**PA14_49410 (Probable cold-shock protein), Pseudomonas aeruginosa [A0A0H2Z6Y0]**

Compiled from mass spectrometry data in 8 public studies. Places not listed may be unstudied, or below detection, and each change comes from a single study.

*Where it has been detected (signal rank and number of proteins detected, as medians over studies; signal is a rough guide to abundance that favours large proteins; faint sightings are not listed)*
cultured cells; rank 210 of 2400 (7 studies, 67 to 600)

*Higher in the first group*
transition to carbon starvation (immediately after switch) vs 48 h nitrogen starvation, in Pseudomonas aeruginosa UCBPP-PA14 cells in MOPS minimal medium: 1.9-fold (n=4)
nutrient-replete growth vs 48 h nitrogen starvation, in Pseudomonas aeruginosa UCBPP-PA14 cells in MOPS minimal medium: 9.8-fold (n=4)

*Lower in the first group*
3 h vs 1 h of growth, in Pseudomonas aeruginosa PA14 liquid cultures: 1.5-fold (n=4)
6 h vs 1 h of growth, in Pseudomonas aeruginosa PA14 liquid cultures: 1.5-fold (n=4)

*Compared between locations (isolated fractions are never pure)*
polyphosphate granule-enriched pellet vs whole cell lysate, in Pseudomonas aeruginosa UCBPP-PA14 cells grown in minimal medium: quantified only in Whole lysate (n=2)